Rattus norvegicus Muscular LMNA-interacting protein (Mlip)

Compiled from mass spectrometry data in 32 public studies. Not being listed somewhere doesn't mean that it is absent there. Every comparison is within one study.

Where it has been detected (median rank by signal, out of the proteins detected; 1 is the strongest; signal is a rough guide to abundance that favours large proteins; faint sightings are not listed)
* heart ventricle [#440 of 2100 (1 study)]
* right ventricle [#600 of 3200 (2 studies, 420 to 780)]
* heart left ventricle [#630 of 3300 (5 studies, 380 to 2300)]
* atrial cardiomyocytes [#740 of 4400 (1 study)]
* right atrium [#910 of 5700 (1 study)]
* heart [#550 of 2100 (11 studies, middle half 410 to 640)]
* left ventricle [#880 of 5400 (1 study)]
* left atrium [#920 of 5600 (1 study)]
* skeletal muscle [#880 of 2600 (2 studies, 720 to 1000)]
* primitive heart tube [#1800 of 7100 (1 study)]
* cardiomyocytes [#1200 of 3000 (3 studies, 390 to 1400)]
* muscle [#920 of 1400 (1 study)]
* trigeminal ganglion [#2500 of 4800 (1 study)]
* frontal cortex [#3100 of 6700 (1 study)]
* hippocampus [#3700 of 8500 (2 studies, 3400 to 4000)]
* spinal cord [#4700 of 7100 (1 study)]

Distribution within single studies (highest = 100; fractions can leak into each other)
* heart 100, skeletal muscle 40, brain 6
* skeletal muscle 100, testis 2

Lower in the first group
* neonatal rat ventricular myocytes in culture | Tbx18 transduction vs GFP transduction | 2x (n=5)

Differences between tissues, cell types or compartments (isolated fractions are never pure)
* Rattus norvegicus | skeletal muscle vs liver, both fresh frozen | quantified only in muscle frozen (n=4)
* Rattus norvegicus | skeletal muscle vs heart | 2.1x lower (n=8, technical repeats)